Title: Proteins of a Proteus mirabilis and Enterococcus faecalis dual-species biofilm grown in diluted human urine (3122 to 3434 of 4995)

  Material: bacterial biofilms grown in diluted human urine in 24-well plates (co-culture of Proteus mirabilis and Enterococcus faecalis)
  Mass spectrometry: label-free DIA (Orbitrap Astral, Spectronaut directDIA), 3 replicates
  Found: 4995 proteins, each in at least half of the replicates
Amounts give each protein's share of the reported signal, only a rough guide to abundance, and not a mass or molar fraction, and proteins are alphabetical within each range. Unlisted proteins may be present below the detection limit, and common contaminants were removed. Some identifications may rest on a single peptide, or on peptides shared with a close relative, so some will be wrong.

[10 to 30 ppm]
aat (Leucyl/phenylalanyl-tRNA--protein transferase) from Proteus mirabilis; arnD (Probable 4-deoxy-4-formamido-L-arabinose-phosphoundecaprenol deformylase ArnD) from Proteus mirabilis; EF_2154 (UPF0397 protein EF_2154) from Enterococcus faecalis; frdD (Fumarate reductase subunit D) from Proteus mirabilis; hscB (Co-chaperone protein HscB) from Proteus mirabilis; iscA (Iron-binding protein IscA) from Proteus mirabilis; ispE (4-diphosphocytidyl-2-C-methyl-D-erythritol kinase) from Proteus mirabilis; mapP (Maltose 6'-phosphate phosphatase) from Enterococcus faecalis; mdtK (Multidrug resistance protein MdtK) from Proteus mirabilis; nadD (Probable nicotinate-nucleotide adenylyltransferase) from Enterococcus faecalis; pmfA (Major fimbrial subunit) from Proteus mirabilis; PMI0824 (UPF0352 protein PMI0824) from Proteus mirabilis; PMI1371 (UPF0283 membrane protein PMI1371) from Proteus mirabilis; recF (DNA replication and repair protein RecF) from Enterococcus faecalis; rpmF (Large ribosomal subunit protein bL32) from Proteus mirabilis.
trmD (tRNA (guanine-N(1)-)-methyltransferase) from Proteus mirabilis; ureB (Urease subunit beta) from Proteus mirabilis; ureC (Urease subunit alpha) from Proteus mirabilis; WP_000003071.1 (lysine--tRNA ligase); WP_000003823.1 (pyruvate dehydrogenase (acetyl-transferring), homodimeric type); WP_000023081.1 (type I pantothenate kinase); WP_000025883.1 (UDP-forming cellulose synthase catalytic subunit); WP_000026030.1 (uroporphyrinogen-III synthase); WP_000030016.1 (3-deoxy-manno-octulosonate-8-phosphatase KdsC); WP_000034375.1 (class II fructose-bisphosphate aldolase); WP_000039786.1 (inverse autotransporter beta domain-containing protein); WP_000041976.1 (small ribosomal subunit biogenesis GTPase RsgA); WP_000042801.1; WP_000080885.1 (cyclic pyranopterin monophosphate synthase MoaC); WP_000087285.1 (transketolase).
WP_000096035.1 (methionine synthase); WP_000116315.1 (23S rRNA (cytosine(1962)-C(5))-methyltransferase RlmI); WP_000131310.1 (Tol-Pal system protein TolQ); WP_000131702.1 (ferric iron uptake transcriptional regulator); WP_000141275.1 (HTH-type transcriptional repressor AllR); WP_000152307.1 (peroxiredoxin OsmC); WP_000156504.1 (Lon protease family protein); WP_000183060.1 (UTP--glucose-1-phosphate uridylyltransferase GalF); WP_000183973.1 (aldehyde dehydrogenase AldB); WP_000184613.1 (3-demethoxyubiquinol 3-hydroxylase); WP_000197578.1 (phosphate acyltransferase PlsX); WP_000207167.1 (deoxyribodipyrimidine photo-lyase); WP_000224879.1 (purine-nucleoside phosphorylase); WP_000269506.1 (DNA-binding transcriptional activator PunR); WP_000284714.1 (lipoprotein-releasing ABC transporter permease subunit LolC).
WP_000350265.1 (ribokinase); WP_000372364.1 (ethanolamine ammonia-lyase subunit beta); WP_000384304.1 (protein YacL); WP_000423742.1 (adenylosuccinate lyase); WP_000448156.1 (glycerol-3-phosphate dehydrogenase); WP_000450409.1 (DUF496 family protein); WP_000462905.1 (DNA-binding transcriptional regulator Fis); WP_000476093.1 (phosphatase NudJ); WP_000476478.1 (phospholipid-binding protein MlaC); WP_000531594.1 (spermidine/putrescine ABC transporter ATP-binding protein PotA); WP_000546254.1 (YbaL family putative K(+) efflux transporter); WP_000551807.1 (flavodoxin-dependent (E)-4-hydroxy-3-methylbut-2-enyl-diphosphate synthase); WP_000570668.1 (ribosome-dependent GTPase TypA); WP_000579833.1 (50S ribosomal protein L3); WP_000595482.1 (UDP-3-O-acyl-N-acetylglucosamine deacetylase).
WP_000626404.1 (L-serine ammonia-lyase II); WP_000651600.1 (carbonate dehydratase); WP_000679819.1 (esterase); WP_000756575.1 (arginine ABC transporter substrate-binding protein ArtI); WP_000768220.1 (DEAD/DEAH box helicase family protein); WP_000773147.1 (bifunctional chitinase/lysozyme); WP_000785834.1 (citrate synthase); WP_000809764.1 (aerobic respiration two-component sensor histidine kinase ArcB); WP_000819026.1; WP_000836769.1 (cold shock protein YdfK); WP_000838261.1 (FKBP-type peptidyl-prolyl cis-trans isomerase); WP_000861711.1; WP_000891564.1 (lipid IV(A) 3-deoxy-D-manno-octulosonic acid transferase); WP_000918171.1 (bifunctional glycosyl transferase/transpeptidase); WP_000927647.1 (CDP-glycerol glycerophosphotransferase family protein).
WP_000945903.1 (beta-glucuronidase); WP_000980738.1 (Tex family protein); WP_000985490.1 (glycine betaine/L-proline ABC transporter ATP-binding protein ProV); WP_001041010.1 (DNA-binding transcriptional regulator YhaJ); WP_001057453.1 (outer membrane lipoprotein Slp); WP_001069461.1 (phosphogluconate dehydratase); WP_001085926.1 (50S ribosomal protein L11); WP_001110578.1 (putative ABC transporter ATP-binding protein YbbA); WP_001118861.1 (preprotein translocase subunit SecY); WP_001132480.1 (efflux RND transporter permease AcrB); WP_001144202.1 (threonine--tRNA ligase); WP_001151604.1 (phosphoglycerate dehydrogenase); WP_001163136.1 (pitrilysin family protein); WP_001174963.1 (multidrug efflux MATE transporter MdtK); WP_001207539.1 (pyrimidine-specific ribonucleoside hydrolase RihA).
WP_001231421.1 (endolytic peptidoglycan transglycosylase RlpA); WP_001235102.1 (ATP-dependent chaperone ClpB); WP_001258675.1 (aspartate--tRNA ligase); WP_001261236.1 (YccF domain-containing protein); WP_001281890.1 (DNA topoisomerase IV subunit A); WP_001282368.1 (tRNA uridine-5-carboxymethylaminomethyl(34) synthesis GTPase MnmE); WP_001287378.1 (histone-like nucleoid-structuring protein H-NS); WP_001295305.1 (2,3-diphosphoglycerate-dependent phosphoglycerate mutase); WP_001295474.1 (phosphoribosylformylglycinamidine cyclo-ligase); WP_001295493.1 (RidA family protein); WP_001295934.1 (quinone-dependent dihydroorotate dehydrogenase); WP_001296048.1 (heat shock protein HslJ); WP_001298230.1 (diguanylate cyclase DgcJ); WP_001298417.1 (superoxide dismutase); WP_001304330.1 (Fe-S cluster assembly protein SufB).
WP_001304406.1 (transcriptional regulator TyrR); WP_001305134.1 (outer membrane lipid asymmetry maintenance protein MlaD); WP_001313644.1 (alkyl hydroperoxide reductase subunit F); WP_001327406.1 (metalloprotease LoiP); WP_001361478.1 (D-allose transporter substrate-binding protein); WP_002354838.1 (WxL domain-containing protein); WP_002354845.1 (sigma-70 family RNA polymerase sigma factor); WP_002354891.1 (hypothetical protein); WP_002354958.1 (YueI family protein); WP_002354998.1 (energy-coupled thiamine transporter ThiT); WP_002355144.1 (carbohydrate ABC transporter permease); WP_002355189.1 (DNA-3-methyladenine glycosylase I); WP_002355248.1 (PucR family transcriptional regulator); WP_002355697.1 (DUF960 domain-containing protein); WP_002355729.1 (type II toxin-antitoxin system PemK/MazF family toxin).
WP_002355915.1 (hypothetical protein); WP_002356054.1 (serine O-acetyltransferase EpsC); WP_002356058.1 (NYN domain-containing protein); WP_002356164.1 (substrate-binding domain-containing protein); WP_002356351.1 (MFS transporter); WP_002356683.1 (DNA helicase RecQ); WP_002356802.1 (hydrolase); WP_002357078.1 (16S rRNA (uracil(1498)-N(3))-methyltransferase); WP_002357090.1 (YitT family protein); WP_002357133.1 (hypothetical protein); WP_002357285.1 (YigZ family protein); WP_002357406.1 (CBS domain-containing protein); WP_002357458.1 (ABC transporter permease); WP_002357509.1 (ethanolamine utilization microcompartment protein EutL); WP_002357571.1 (cation:proton antiporter).
WP_002357747.1 (helix-turn-helix transcriptional regulator); WP_002357812.1 (DNA/RNA non-specific endonuclease); WP_002357813.1 (hypothetical protein); WP_002357840.1 (tRNA pseudouridine(55) synthase TruB); WP_002357914.1 (ABC transporter substrate-binding protein); WP_002358756.1 (multidrug ABC transporter ATP-binding protein/permease ErfD); WP_002358757.1 (DUF4097 family beta strand repeat-containing protein); WP_002358907.1 (bifunctional lysylphosphatidylglycerol flippase/synthetase MprF); WP_002359008.1 (YlbF family regulator); WP_002359214.1 (DegV family protein); WP_002359643.1 (knotted carbamoyltransferase YgeW); WP_002359936.1 (hypothetical protein); WP_002361287.1 (NUDIX hydrolase); WP_002361785.1; WP_002361967.1 (PTS fructose transporter subunit IIA).
WP_002363545.1 (response regulator transcription factor); WP_002364646.1 (PTS sugar transporter subunit IIC); WP_002365269.1 (LysR family transcriptional regulator); WP_002365293.1 (hypothetical protein); WP_002365311.1 (helix-turn-helix domain-containing protein); WP_002365516.1 (two-component system regulatory protein YycI); WP_002365687.1 (EutP/PduV family microcompartment system protein); WP_002373794.1 (PLP-dependent aminotransferase family protein); WP_002378871.1 (2-amino-4-hydroxy-6-hydroxymethyldihydropteridine diphosphokinase); WP_002381942.1 (helix-turn-helix transcriptional regulator); WP_002383148.1 (GTP cyclohydrolase I FolE); WP_002384153.1 (guanylate kinase); WP_002384542.1 (lysozyme family protein); WP_002384741.1 (GNAT family N-acetyltransferase); WP_002385065.1 (folate family ECF transporter S component).
WP_002387503.1 (cytidine deaminase); WP_002389675.1 (haloacid dehalogenase); WP_002391333.1 (hypothetical protein); WP_002392337.1 (DUF4950 domain-containing protein); WP_002396518.1 (YfhO family protein); WP_002396597.1 (ABC transporter ATP-binding protein); WP_002403616.1 (helix-turn-helix domain-containing protein); WP_002410075.1; WP_002410466.1; WP_002411109.1 (PLP-dependent aminotransferase family protein); WP_002413300.1; WP_002413408.1; WP_002413472.1; WP_002413524.1; WP_002413609.1.
WP_002413658.1; WP_002413667.1; WP_002413782.1; WP_002413790.1; WP_002413817.1; WP_002413881.1; WP_002413924.1; WP_002414160.1; WP_002414387.1; WP_004242790.1 (iron ABC transporter ATP-binding protein FetA); WP_004242836.1 (4Fe-4S binding protein); WP_004242882.1 (two-component system response regulator KdpE); WP_004242966.1 (DUF3811 domain-containing protein); WP_004242974.1 (XylR family transcriptional regulator); WP_004243181.1 (heme ABC transporter ATP-binding protein).
WP_004243204.1 (hypothetical protein); WP_004243314.1 (sugar-binding transcriptional regulator); WP_004243472.1 (CoA pyrophosphatase); WP_004243558.1 (chemotaxis protein CheW); WP_004243671.1 (2-succinyl-6-hydroxy-2,4-cyclohexadiene-1-carboxylate synthase); WP_004243721.1 (PTS ascorbate transporter subunit IIC); WP_004243736.1 (tRNA pseudouridine(38-40) synthase TruA); WP_004243980.1 (substrate-binding domain-containing protein); WP_004244210.1 (PTS N-acetylgalactosamine transporter subunit IIC); WP_004244223.1 (DJ-1/PfpI family protein); WP_004244397.1 (type II toxin-antitoxin system ParD family antitoxin); WP_004244452.1 (molybdate ABC transporter substrate-binding protein); WP_004244537.1 (HAAAP family serine/threonine permease); WP_004244558.1 (ATP-dependent Clp protease adapter ClpS); WP_004244560.1 (translation initiation factor IF-1).
WP_004244595.1 (envelope biogenesis factor ElyC); WP_004244596.1 (tRNA uridine 5-oxyacetic acid(34) methyltransferase CmoM); WP_004244601.1 (type A chloramphenicol O-acetyltransferase); WP_004244610.1 (type VI secretion system membrane subunit TssM); WP_004244639.1 (thioredoxin family protein); WP_004244785.1 (shikimate kinase AroL); WP_004244888.1 (trehalose operon repressor TreR); WP_004245001.1 (2-amino-4-hydroxy-6-hydroxymethyldihydropteridine diphosphokinase); WP_004245015.1 (DNA-binding transcriptional regulator DsdC); WP_004245181.1 (HyaD/HybD family hydrogenase maturation endopeptidase); WP_004245301.1 (3-deoxy-manno-octulosonate-8-phosphatase KdsC); WP_004245415.1 (hydrogenase maturation nickel metallochaperone HypA); WP_004245426.1 (nitrate reductase subunit beta); WP_004245434.1 (hypothetical protein); WP_004245453.1 (Rho-binding antiterminator).
WP_004245459.1 (lipid-A-disaccharide synthase); WP_004245527.1 (thiamine ABC transporter ATP-binding protein ThiQ); WP_004245605.1 (TerC/Alx family metal homeostasis membrane protein); WP_004245615.1 (hypothetical protein); WP_004246023.1 (formaldehyde-responsive transcriptional repressor FrmR); WP_004246319.1 (phospholipase A); WP_004246674.1 (HNH nuclease YajD); WP_004246688.1 (MurR/RpiR family transcriptional regulator); WP_004246695.1 (MgtC/SapB family protein); WP_004246763.1 (ferrous iron transporter A); WP_004246796.1 (DUF4810 domain-containing protein); WP_004246797.1 (DUF799 domain-containing protein); WP_004246813.1 (hypothetical protein); WP_004246821.1 (guanylate kinase); WP_004246850.1 (inner membrane protein YhjD).
WP_004246857.1 (molybdopterin-guanine dinucleotide biosynthesis protein MobB); WP_004247610.1 (YbjC family protein); WP_004247689.1 (YccS family putative transporter); WP_004247812.1 (amino acid permease); WP_004247956.1 (fimbrial protein); WP_004248300.1 (amino acid permease); WP_004248417.1 (MarR family transcriptional regulator); WP_004248526.1 (HD domain-containing protein); WP_004248872.1 (glycerol-3-phosphate dehydrogenase subunit GlpB); WP_004248917.1 (RNA polymerase factor sigma-54); WP_004248926.1 (MerR family transcriptional regulator); WP_004249055.1 (LacI family DNA-binding transcriptional regulator); WP_004249062.1 (NCS2 family permease); WP_004249490.1 (phosphoenolpyruvate--protein phosphotransferase); WP_004249771.1 (helix-turn-helix domain-containing protein).
WP_004249850.1 (flagellar biogenesis regulator UmoB); WP_004250361.1 (1,6-anhydro-N-acetylmuramyl-L-alanine amidase AmpD); WP_004251376.1 (ribosomal protein S5-alanine N-acetyltransferase); WP_004251411.1 (spore coat protein U domain-containing protein); WP_004252213.1 (type II toxin-antitoxin system RelE/ParE family toxin); WP_004252542.1; WP_012367462.1; WP_012367517.1; WP_012367522.1 (NAD/NADP-dependent octopine/nopaline dehydrogenase family protein); WP_012367610.1; WP_012367726.1; WP_012367739.1; WP_012367764.1; WP_012367829.1; WP_012367912.1 (ribosome-associated ATPase/putative transporter RbbA).
WP_012367919.1; WP_012367920.1 (cystathionine gamma-synthase family protein); WP_012367921.1; WP_012367925.1 (TetR/AcrR family transcriptional regulator); WP_012367947.1 (DNA replication terminus site-binding protein); WP_012367963.1; WP_012367968.1; WP_012368047.1; WP_012368142.1 (tRNA1(Val) (adenine(37)-N6)-methyltransferase); WP_012368176.1; WP_012368219.1 (5-formyltetrahydrofolate cyclo-ligase); WP_012368227.1 (pyruvate dehydrogenase complex transcriptional repressor PdhR); WP_012368234.1 (cell division protein FtsQ); WP_012368248.1; WP_012368249.1.
WP_012368280.1 (type II CAAX endopeptidase family protein); WP_012368281.1 (acyl-CoA synthetase FdrA); WP_012368342.1; WP_012368348.1; WP_012368421.1 (respiratory chain complex I subunit 1 family protein); WP_012368561.1; WP_012368600.1 (6-hydroxyaminopurine reductase); WP_012368645.1; WP_012368703.1; WP_012368704.1 (hypothetical protein); WP_012368753.1 (hypothetical protein); WP_012368755.1 (hypothetical protein); WP_012368783.1 (PTS transporter subunit EIIC); WP_012368808.1; WP_012368810.1.
WP_012368833.1; WP_012368899.1 (MobP1 family relaxase); WP_014524969.1; WP_014524972.1; WP_014525006.1; WP_016265956.1 (LysR family transcriptional regulator); WP_036919636.1 (MFS transporter); WP_041707118.1; WP_041707208.1 (hypothetical protein); WP_168713146.1 (6-carboxytetrahydropterin synthase QueD); WP_232504903.1; WP_254892905.1 (nucleoid-associated protein HU-beta); yacG (DNA gyrase inhibitor YacG) from Proteus mirabilis.